## Serpin H1 (SERPINH1) in Homo sapiens (entries 1 to 290 of 1453)

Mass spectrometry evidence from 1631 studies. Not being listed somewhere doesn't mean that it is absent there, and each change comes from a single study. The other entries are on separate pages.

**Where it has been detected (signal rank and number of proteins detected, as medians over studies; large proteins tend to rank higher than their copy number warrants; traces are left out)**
induced hepatocytes	rank 3 of 5900 (1 study)
choroid plexus organoids	rank 6 of 6300 (1 study)
cytotrophoblast progenitor cells	rank 5 of 2900 (1 study)
cultured adipocytes	rank 8 of 6000 (1 study)
lentoid bodies	rank 11 of 8700 (1 study)
hTERT-BJ-5ta fibroblasts	rank 7 of 2300 (1 study)
hepatic stellate cells	rank 13 of 6400 (1 study)
gingival epithelial cells	rank 6 of 1100 (1 study)
iPSC-derived endothelial cells	rank 15 of 6700 (1 study)
NCH82 cells	rank 10 of 2600 (1 study)
hepatic progenitor cells	rank 12 of 3400 (1 study)
iPSC-derived podocytes	rank 14 of 3400 (1 study)
KYSE-270 cells	rank 22 of 8300 (1 study)
iPSC-derived skeletal muscle cells	rank 9 of 1200 (1 study)
bone marrow mesenchymal stromal cells	rank 18 of 4800 (2 studies, 17 to 20)
1321N1 cells	rank 28 of 11000 (1 study)
H4 cells	rank 21 of 5100 (1 study)
fibroblasts (Homo sapiens with Human betaherpesvirus 5)	rank 25 of 6900 (1 study)
endometrial stromal cells	rank 11 of 1300 (1 study)
adipose-derived stem cells	rank 18 of 3100 (1 study)
cardiac fibroblasts	rank 20 of 3200 (2 studies, 15 to 25)
hESC-derived organoids	rank 30 of 7200 (1 study)
iPSC-derived cardiac cells	rank 30 of 6800 (1 study)
HFFF2 cells	rank 32 of 6700 (1 study)
mesangial cells	rank 33 of 6800 (1 study)
iPSC-derived cardioids	rank 27 of 4600 (1 study)
fibroblasts	rank 30 of 5700 (6 studies, 25 to 120)
NT2-D1 cells	rank 28 of 4800 (1 study)
dermal fibroblasts	rank 30 of 5300 (10 studies, middle half 13 to 47)
myoblasts (Homo sapiens with Zika virus)	rank 24 of 3300 (1 study)
SU.86.86 cells	rank 38 of 7900 (1 study)
HFFF-TERT fibroblasts (Homo sapiens with human cytomegalovirus)	rank 34 of 5800 (1 study)
liver sinusoidal endothelial cells	rank 37 of 6800 (1 study)
Hs 578T cells	rank 34 of 5600 (2 studies, 30 to 39)
ERα-CALUX cells	rank 32 of 4700 (1 study)
bone marrow mesenchymal progenitor cells	rank 28 of 3500 (1 study)
aortic smooth muscle cells	rank 35 of 5300 (1 study)
myoblasts	rank 25 of 2700 (2 studies, 24 to 26)
neural stem cells	rank 45 of 8400 (2 studies, 42 to 48)
olfactory neuroepithelial cells	rank 27 of 2900 (1 study)
HLE-B3 cells	rank 34 of 4600 (1 study)
iPSC-derived astrocytes	rank 42 of 6800 (4 studies, 22 to 46)
HFF-1 cells (Homo sapiens with Human betaherpesvirus 5)	rank 37 of 5100 (1 study)
hepatocyte-like cells	rank 30 of 3300 (1 study)
1411H cells	rank 24 of 2100 (1 study)
SCaBER cells	rank 39 of 5400 (1 study)
BxPC-3 cells	rank 28 of 2800 (4 studies, 18 to 91)
myotubes	rank 27 of 2500 (3 studies, 12 to 73)
OV231 cells	rank 46 of 7200 (1 study)
astrocytes (Homo sapiens with Severe acute respiratory syndrome coronavirus 2)	rank 42 of 5600 (1 study)
astrocytes (Homo sapiens with Human immunodeficiency virus 1 with Severe acute respiratory syndrome coronavirus 2)	rank 42 of 5600 (1 study)
OVCAR-3 cells	rank 50 of 7300 (3 studies, 39 to 300)
bone marrow-derived mesenchymal stromal cells	rank 15 of 650 (1 study)
dental pulp stem cells	rank 39 of 4400 (1 study)
bone marrow stromal cells	rank 32 of 2800 (2 studies, 23 to 40)
kidney tubular epithelial cells	rank 57 of 9200 (1 study)
WI-38 cells	rank 32 of 2500 (1 study)
RH36 cells	rank 42 of 4300 (1 study)
iPSC-derived myoblasts	rank 49 of 5700 (1 study)
coronary artery smooth muscle cells	rank 39 of 3600 (2 studies, 37 to 41)
BJ fibroblasts	rank 33 of 2500 (1 study)
WPMY-1 cells	rank 37 of 3100 (1 study)
brainstem organoids	rank 37 of 3000 (1 study)
bone marrow stromal stem cells	rank 41 of 3700 (1 study)
valve interstitial cells	rank 59 of 7600 (1 study)
skin fibroblasts	rank 43 of 3900 (10 studies, middle half 27 to 65)
trophectoderm stem cells	rank 38 of 3000 (1 study)
placenta barrier model	rank 59 of 7000 (1 study)
mesenchymal stem cells	rank 50 of 4800 (4 studies, 12 to 76)
cholangiocytes	rank 64 of 7500 (1 study)
stem cell-derived cardiomyocyte aggregates	rank 47 of 4000 (1 study)
osteoblasts	rank 63 of 7100 (1 study)
KGN cells	rank 48 of 4100 (3 studies, 27 to 61)
Hep3B2.1-7 cells	rank 62 of 6600 (1 study)
HFFF-TERT fibroblasts	rank 64 of 6900 (2 studies, 41 to 87)
A2780 cells	rank 62 of 6100 (4 studies, 26 to 130)
HFE145 cells	rank 39 of 2400 (1 study)
Tig120 fibroblasts	rank 47 of 3500 (1 study)
induced pluripotent stem cells	rank 67 of 7000 (20 studies, middle half 35 to 130)
cerebral organoids	rank 59 of 5400 (9 studies, middle half 53 to 150)
menstrual blood-derived mesenchymal stem cells	rank 29 of 1300 (1 study)
cardiac microtissue	rank 47 of 3300 (1 study)
embryonic stem cells	rank 69 of 7100 (6 studies, 28 to 270)
bone marrow mesenchymal stem cells	rank 52 of 4000 (3 studies, 25 to 68)
MKN45 cells	rank 41 of 2400 (1 study)
HFFF2 cells (Homo sapiens with Human betaherpesvirus 5)	rank 69 of 6800 (1 study)
HFFF-TERT fibroblasts (Homo sapiens with Vaccinia virus)	rank 70 of 6900 (2 studies, 39 to 100)
RCC4 cells	rank 67 of 6300 (1 study)
differentiated neural progenitor cells	rank 66 of 5900 (1 study)
HUVEC	rank 67 of 6000 (7 studies, 34 to 250)
WM239A cells	rank 73 of 7200 (1 study)
Caco-2 cells (Homo sapiens with Severe acute respiratory syndrome coronavirus 2)	rank 62 of 5100 (4 studies, 35 to 220)
endothelial colony forming cells	rank 79 of 8300 (1 study)
ChiPS4 cells	rank 54 of 3900 (1 study)
teratoma	rank 51 of 3400 (1 study)
HFF cells infected with parasites (Toxoplasma gondii with Homo sapiens)	rank 56 of 4000 (1 study)
H226 cells	rank 51 of 3100 (1 study)
BT40 cells	rank 62 of 4600 (1 study)
placental villi	rank 52 of 3200 (1 study)
2102Ep cells	rank 52 of 3200 (1 study)
brain microvascular endothelial cells	rank 65 of 4900 (5 studies, 57 to 170)
BT-549 cells	rank 72 of 5900 (4 studies, 31 to 120)
HFF-1 cells (Homo sapiens with Monkeypox virus)	rank 52 of 3000 (1 study)
trophectoderm-like cells	rank 88 of 8600 (1 study)
CHLA-266 cells	rank 50 of 2700 (1 study)
HFFF-TERT fibroblasts (Homo sapiens with Human betaherpesvirus 5)	rank 80 of 7000 (2 studies, 32 to 130)
TIG-3 cells	rank 79 of 6700 (1 study)
SK-N-SH cells	rank 56 of 3300 (1 study)
CuFi-5 cells	rank 59 of 3700 (1 study)
oral squamous cell carcinoma	rank 66 of 4600 (1 study)
stem cell-derived cerebral organoids	rank 73 of 5600 (1 study)
testicular peritubular cells	rank 50 of 2600 (2 studies, 34 to 65)
HSMM-C3 cells	rank 63 of 4100 (1 study)
dermal lymphatic endothelial cells	rank 68 of 4600 (1 study)
SGBS preadipocytes	rank 51 of 2600 (1 study)
PNT1A cells	rank 73 of 5300 (1 study)
iPSC-derived cardiomyocytes	rank 70 of 4600 (8 studies, middle half 34 to 79)
A1847 cells	rank 69 of 4400 (1 study)
iPSC-derived midbrain progenitor cells	rank 85 of 6700 (1 study)
TT cells	rank 96 of 8100 (1 study)
NCI-H838 cells	rank 60 of 3100 (1 study)
placental villi (Homo sapiens with Zika virus)	rank 61 of 3200 (1 study)
foreskin fibroblasts	rank 59 of 3000 (3 studies, 27 to 100)
iPS cells	rank 63 of 3400 (5 studies, 44 to 250)
MEL202 R625G-DEG cells	rank 97 of 7900 (1 study)
osteosarcoma cells	rank 92 of 7100 (1 study)
meibomian gland carcinoma cells	rank 67 of 3800 (1 study)
Caco-2 cells	rank 74 of 4500 (7 studies, 27 to 150)
granulosa cells	rank 70 of 4000 (4 studies, 45 to 160)
UPMD2 cells	rank 63 of 3200 (1 study)
gastric cancer cell lines	rank 97 of 7500 (1 study)
OECM-1 cells	rank 93 of 6700 (1 study)
NCI-H1650 cells	rank 66 of 3300 (1 study)
SCC-25 cells	rank 66 of 3300 (1 study)
HFF-1 cells	rank 80 of 4700 (4 studies, 27 to 130)
iPSC-derived astrocytes (Homo sapiens with JC polyomavirus)	rank 100 of 7600 (1 study)
NUGC-4 cells	rank 57 of 2300 (1 study)
liver endothelial cells	rank 110 of 8400 (1 study)
DKFZ-BT66 cells	rank 90 of 5700 (1 study)
IMR-90 cells	rank 100 of 7500 (1 study)
MRC-5 cells	rank 71 of 3500 (3 studies, 33 to 210)
medulla-derived Silk-Ovarioids	rank 29 of 580 (1 study)
NIH:OVCAR-3 cells	rank 88 of 4900 (1 study)
PEO1 cells	rank 100 of 6300 (1 study)
SK-N-SH cells (Homo sapiens with West Nile virus)	rank 72 of 3200 (1 study)
HMC3 cells	rank 120 of 8100 (2 studies, 110 to 120)
brown adipocytes	rank 72 of 3100 (1 study)
LS1034 cells	rank 120 of 7900 (1 study)
SUM159PT cells	rank 98 of 5600 (6 studies, 45 to 590)
metastatic pancreatic ductal adenocarcinoma tumor	rank 110 of 7000 (1 study)
blood outgrowth endothelial cells	rank 120 of 8300 (1 study)
1BR3-hTERT cells	rank 120 of 7400 (1 study)
fibroblasts (Homo sapiens with human cytomegalovirus)	rank 110 of 6600 (1 study)
cardiac endothelial cells	rank 120 of 8400 (1 study)
pericytes	rank 110 of 6500 (1 study)
BJ-5ta cells	rank 110 of 6400 (1 study)
pancreatic duct-like organoids	rank 99 of 5200 (2 studies, 78 to 120)
lung microvascular endothelial cells	rank 94 of 4600 (1 study)
MD55A3 cells	rank 120 of 7700 (1 study)
synovial fibroblasts	rank 65 of 2200 (3 studies, 41 to 260)
ovarian tumor	rank 120 of 7300 (3 studies, 110 to 160)
fibroblasts (Homo sapiens with Murine respirovirus)	rank 120 of 7300 (1 study)
cultured breast cell line	rank 120 of 6900 (1 study)
NCI-H1975 cells	rank 100 of 5500 (2 studies, 49 to 160)
N/TERT-1 keratinocytes	rank 120 of 6900 (1 study)
cortex-derived Silk-Ovarioids	rank 34 of 580 (1 study)
Huh7 cells (Homo sapiens with Poliovirus)	rank 60 of 1800 (1 study)
umbilical vein endothelial cells	rank 92 of 4100 (6 studies, 74 to 110)
SK-N-SH cells (Homo sapiens with Japanese encephalitis virus)	rank 81 of 3200 (1 study)
ABC-1 cells	rank 83 of 3300 (1 study)
astrocytes	rank 91 of 4000 (3 studies, 22 to 170)
HCC1937 cells	rank 92 of 4100 (1 study)
SW1710 cells	rank 74 of 2500 (1 study)
Hs68 cells	rank 50 of 1200 (1 study)
kidney organoids	rank 92 of 3800 (2 studies, 78 to 100)
HBLAK cells	rank 73 of 2400 (1 study)
DKFZ-BT40 cells	rank 110 of 5600 (1 study)
OVCAR-8 cells	rank 120 of 6000 (3 studies, 87 to 320)
skeletal muscle myotubes	rank 88 of 3400 (2 studies, 60 to 120)
AC16 cells	rank 120 of 6500 (2 studies, 100 to 140)
giant cell tumor of bone cells	rank 130 of 7000 (1 study)
HK-2 cells (Homo sapiens with Severe acute respiratory syndrome coronavirus 2)	rank 100 of 4300 (1 study)
KURAMOCHI cells	rank 110 of 5100 (1 study)
iPSC-derived cardiomyocyte differentiation culture	rank 100 of 4400 (1 study)
CaOV3 cells	rank 110 of 5000 (1 study)
U2OS cells	rank 110 of 4800 (20 studies, middle half 76 to 280)
RPE1 cells	rank 86 of 3000 (6 studies, 26 to 150)
HPNE cells	rank 82 of 2600 (2 studies, 60 to 100)
coronary artery endothelial cells	rank 100 of 3900 (4 studies, 8 to 210)
pancreatic tumor	rank 120 of 5100 (4 studies, 48 to 120)
RD cells	rank 140 of 7700 (2 studies, 64 to 220)
SK-MEL-147 cells	rank 150 of 8000 (1 study)
RD cells (Homo sapiens with Enterovirus A71)	rank 84 of 2600 (1 study)
head and neck squamous cell carcinoma tumor	rank 160 of 9200 (1 study)
tumor pericytes	rank 120 of 5600 (1 study)
proximal tubular epithelial cells	rank 130 of 6400 (1 study)
AC16 cells (Homo sapiens with Severe acute respiratory syndrome coronavirus 2)	rank 110 of 4400 (1 study)
neuroepithelial stem cells	rank 97 of 3200 (1 study)
Huh7 cells (Homo sapiens with Dengue virus)	rank 73 of 1800 (1 study)
kidney endothelial cells	rank 160 of 8500 (1 study)
HCC38 cells	rank 54 of 960 (1 study)
lung endothelial cells	rank 160 of 8500 (1 study)
pericytes (Homo sapiens with Human immunodeficiency virus 1 with Severe acute respiratory syndrome coronavirus 2)	rank 140 of 6500 (1 study)
glioblastoma	rank 100 of 3200 (7 studies, 24 to 880)
D283 Med cells	rank 170 of 9600 (1 study)
MO3.13 cells	rank 76 of 1800 (4 studies, 31 to 110)
SiHa cells (Homo sapiens with Human papillomavirus type 16)	rank 110 of 3900 (1 study)
92-1 cells	rank 97 of 2900 (1 study)
pericytes (Homo sapiens with Severe acute respiratory syndrome coronavirus 2)	rank 150 of 6500 (1 study)
HCA2 fibroblasts	rank 81 of 2000 (1 study)
A-498 cells	rank 130 of 5300 (2 studies, 97 to 170)
SK-N-SH cells (Homo sapiens with Severe acute respiratory syndrome coronavirus 2)	rank 120 of 4600 (1 study)
pleura	rank 140 of 5500 (1 study)
ARPE-19 cells	rank 150 of 6600 (2 studies, 110 to 190)
gingival fibroblasts (Homo sapiens with Human alphaherpesvirus 1)	rank 140 of 5200 (1 study)
H9 embryonic stem cells	rank 130 of 4600 (1 study)
MDA-MB-415 cells	rank 120 of 4000 (1 study)
cardiac organoids	rank 140 of 5200 (2 studies, 97 to 180)
H1975 cells	rank 110 of 3000 (1 study)
UPMM2 cells	rank 110 of 3000 (1 study)
SF188 cells	rank 100 of 2800 (1 study)
MKN cells	rank 92 of 2200 (1 study)
H441 cells	rank 170 of 7600 (3 studies, 120 to 220)
amniotic fluid cells	rank 100 of 2700 (1 study)
pancreatic tumor stroma	rank 86 of 1900 (1 study)
C-28/I2 cells	rank 120 of 3800 (1 study)
differentiated neurons	rank 110 of 3200 (1 study)
Huh7 cells (Homo sapiens with SARS coronavirus)	rank 160 of 6500 (1 study)
brain endothelial cells	rank 180 of 8500 (1 study)
aortic endothelial cells	rank 160 of 6100 (2 studies, 120 to 190)
pancreatic stellate cells	rank 100 of 2600 (2 studies, 93 to 110)
naive pluripotent stem cells	rank 130 of 4300 (1 study)
QH cells	rank 120 of 3500 (1 study)
SNU-387 cells	rank 160 of 6300 (2 studies, 78 to 250)
myospheres	rank 100 of 2500 (1 study)
HGEK-16 gingival keratinocytes (Homo sapiens with Aggregatibacter aphrophilus with Aggregatibacter actinomycetemcomitans)	rank 120 of 3300 (1 study)
NT2 cells	rank 160 of 6100 (2 studies, 48 to 280)
UPMM3 cells	rank 120 of 3200 (1 study)
fibroblastic foci	rank 96 of 2000 (2 studies, 42 to 150)
skeletal muscle organoids	rank 65 of 920 (1 study)
HGEK-16 gingival keratinocytes	rank 120 of 3100 (1 study)
MCF7 and T47D cells	rank 190 of 7400 (1 study)
patient-derived glioblastoma cells	rank 140 of 4100 (1 study)
articular chondrocytes	rank 140 of 4000 (2 studies, 49 to 230)
pluripotent stem cells	rank 170 of 5600 (1 study)
DAOY cells	rank 170 of 5900 (2 studies, 150 to 200)
SW1990 cells	rank 190 of 7000 (1 study)
OE19 cells	rank 130 of 3200 (1 study)
HK-2 cells	rank 150 of 4600 (2 studies, 36 to 270)
Ishikawa cells	rank 170 of 5400 (2 studies, 160 to 170)
HGEK-16 gingival keratinocytes (Homo sapiens with Aggregatibacter actinomycetemcomitans)	rank 130 of 3300 (1 study)
pancreatic ductal adenocarcinoma cells	rank 87 of 1400 (1 study)
podocytes	rank 120 of 2700 (2 studies, 100 to 140)
BLM cells	rank 210 of 7700 (1 study)
NCI-H292 cells	rank 110 of 2000 (1 study)
epithelial cells	rank 130 of 2900 (1 study)
decidua	rank 100 of 1900 (1 study)
LS180 cells	rank 250 of 11000 (1 study)
H1792 cells	rank 130 of 2900 (1 study)
H4 neuroglioma cells	rank 140 of 3500 (1 study)
ovarian carcinoma	rank 160 of 4400 (1 study)
LM3 cells	rank 170 of 5300 (1 study)
Huh7 cells (Homo sapiens with Severe acute respiratory syndrome coronavirus 2)	rank 180 of 5900 (2 studies, 120 to 250)
chorionic villi	rank 81 of 1100 (2 studies, 67 to 95)
EA.hy926 cells	rank 210 of 7900 (2 studies, 190 to 240)
lung tumor	rank 170 of 4700 (5 studies, 68 to 260)
glioblastoma stem cells	rank 130 of 2900 (2 studies, 84 to 180)
bronchial epithelial cells (Homo sapiens with Severe acute respiratory syndrome-related coronavirus)	rank 180 of 5400 (1 study)
OKF6/TERT1 cells	rank 160 of 4100 (1 study)
HGEK-16 gingival keratinocytes (Homo sapiens with Aggregatibacter aphrophilus)	rank 140 of 3300 (1 study)
NLF cells	rank 150 of 3600 (1 study)
N/TERT keratinocytes	rank 180 of 4700 (1 study)
cancer cell lines	rank 220 of 6900 (2 studies, 11 to 420)
internal thoracic artery endothelial cells	rank 140 of 3000 (1 study)
Huh7 cells (Homo sapiens with MERS coronavirus)	rank 220 of 6900 (1 study)
MRC-5 cells (Homo sapiens with Simian adenovirus Y25 with Severe acute respiratory syndrome coronavirus 2)	rank 200 of 5900 (1 study)
cancer-associated fibroblasts	rank 220 of 6700 (2 studies, 27 to 400)
endometrium	rank 170 of 4000 (1 study)
jaw bone	rank 36 of 190 (1 study)
LN-229 cells	rank 120 of 2000 (2 studies, 74 to 160)
intracellular in epithelial cells (Pseudomonas aeruginosa with Homo sapiens)	rank 170 of 4200 (1 study)
Panc 10.05 cells	rank 200 of 5500 (1 study)
pancreatic cancer cells	rank 210 of 6300 (3 studies, 42 to 300)
BT-20 cells	rank 210 of 6000 (2 studies, 190 to 230)
neural progenitor cells	rank 170 of 4000 (6 studies, 20 to 470)
bronchial epithelial cells (Homo sapiens with Severe acute respiratory syndrome coronavirus 2)	rank 200 of 5400 (1 study)
Huh-7 Lunet cells	rank 140 of 2700 (1 study)
PANC-1 and stellate cell co-culture	rank 130 of 2200 (1 study)
triple-negative breast cancer cells	rank 130 of 2300 (1 study)
JSQ-3 cells	rank 160 of 3300 (1 study)